# OJ1012B02.16 – SH3 domain-containing protein in Oryza sativa [Q84QA5]

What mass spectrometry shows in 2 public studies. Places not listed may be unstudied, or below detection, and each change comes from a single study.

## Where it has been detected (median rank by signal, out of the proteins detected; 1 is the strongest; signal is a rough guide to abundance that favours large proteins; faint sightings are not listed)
  cultured cells [#630 of 1900 (1 study)]
  seed [#2600 of 6000 (1 study)]

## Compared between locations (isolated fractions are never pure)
  seed vs leaf — Oryza sativa — 1.6-fold lower (n=3)